== CDC11 (Cell division control protein 11), Saccharomyces cerevisiae [P32458] ==

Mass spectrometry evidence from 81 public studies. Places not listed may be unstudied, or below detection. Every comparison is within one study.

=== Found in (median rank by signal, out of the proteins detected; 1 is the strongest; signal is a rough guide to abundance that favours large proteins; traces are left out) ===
meiotic cells — no. 860 of 2600 (1 study)
cultured cells — no. 1100 of 3100 (74 studies, middle half 940 to 1300)
colonies — no. 1200 of 2500 (1 study)

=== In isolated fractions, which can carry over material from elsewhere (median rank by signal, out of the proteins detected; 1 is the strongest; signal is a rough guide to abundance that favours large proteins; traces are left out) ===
cultured cells, crude membranes — no. 380 of 3500 (1 study)
cultured cells, 6,000 g pellet — no. 450 of 4000 (1 study)
cultured cells, 12,000 g pellet — no. 510 of 3600 (1 study)
cultured cells, 1,000 g pellet — no. 620 of 3900 (1 study)
cultured cells, 3,000 g pellet — no. 670 of 3900 (1 study)
cultured cells, nucleus — no. 660 of 3400 (2 studies, 400 to 920)
cultured cells, insoluble fraction — no. 810 of 3300 (1 study)
cultured cells, soluble fraction — no. 770 of 2700 (1 study)
cultured cells, 24,000 g pellet — no. 910 of 3400 (1 study)

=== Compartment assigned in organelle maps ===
plasma membrane — yeast cells

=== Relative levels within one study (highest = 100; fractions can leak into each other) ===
fractions of cultured cells: crude membranes 100, whole 49, ER membranes, Rtn1 immunoisolation 43, carbonate-washed membranes 18
fractions of cultured cells: 6,000 g pellet 100, 3,000 g pellet 76, 1,000 g pellet 75, 12,000 g pellet 65, down to cytosol 18

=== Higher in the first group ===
42 °C for 30 min vs 25 °C — Saccharomyces cerevisiae cultures (total lysate) — 3.1-fold (n=3)
nitrogen limitation (C/N 30) vs carbon limitation — Saccharomyces cerevisiae chemostat cultures at dilution rate 0.2 per hour — 2-fold (n=2)
nitrogen limitation (C/N 50) vs carbon limitation — Saccharomyces cerevisiae chemostat cultures at dilution rate 0.2 per hour — 2.3-fold (n=2)
42 °C for 30 min vs 25 °C, Hsf1-depleted Msn2/4-deleted cells — Saccharomyces cerevisiae anchor-away strain cells — 1.6-fold (n=3)
Sam37 S194E,S199E,T201E phosphomimetic mutant vs wild type, both at 37 °C — mitochondria isolated from Saccharomyces cerevisiae YPH499 cells — 1.5-fold (n=4)
37 °C vs 23 °C in wild type — mitochondria isolated from Saccharomyces cerevisiae YPH499 cells — 1.6-fold (n=4)

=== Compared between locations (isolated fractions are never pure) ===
pellet vs supernatant fraction, unstressed — high-speed sedimentation fractions of cross-linked lysate of Saccharomyces cerevisiae cells expressing Myc-tagged Tpk3 — 5.7-fold higher (n=3)

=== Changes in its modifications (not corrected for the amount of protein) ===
T327 phosphorylation (P32458): nitrogen starvation vs exponential growth, wild type — Saccharomyces cerevisiae wild-type cells grown in synthetic dextrose complete medium — 1.8-fold lower (n=6)